Sus scrofa CCS, Copper chaperone for superoxide dismutase

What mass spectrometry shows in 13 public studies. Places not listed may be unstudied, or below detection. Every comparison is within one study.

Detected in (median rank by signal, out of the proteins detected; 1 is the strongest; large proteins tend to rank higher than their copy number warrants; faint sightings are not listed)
pancreatic ductal organoids  rank 2000 of 8300 (1 study)
liver  rank 1800 of 5600 (1 study)
lung  rank 1700 of 4600 (1 study)
cerebral cortex  rank 1800 of 4600 (1 study)
left ventricle  rank 1900 of 5000 (1 study)
right ventricle  rank 2000 of 5000 (1 study)
longissimus dorsi muscle  rank 2200 of 5100 (1 study)
right atrium  rank 2200 of 5200 (1 study)
granulosa cells  rank 2000 of 4300 (1 study)
left atrium  rank 2300 of 5200 (1 study)
caudate nucleus  rank 2300 of 5100 (1 study)
endometrium  rank 2400 of 5100 (1 study)
pancreas  rank 3200 of 6500 (2 studies, 3000 to 3500)
heart left ventricle  rank 2400 of 3500 (1 study)
lung  rank 3800 of 6100 (1 study)

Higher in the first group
240 days vs 60 days of age, in backfat of Ningxiang barrow pigs: 2.2× (n=3)
360 days vs 60 days of age, in backfat of Ningxiang barrow pigs: 1.6× (n=3)
6 months vs 0 months old, small-body Lijiang pigs, in longissimus dorsi muscle of small-body Lijiang pigs: 1.9× (n=3)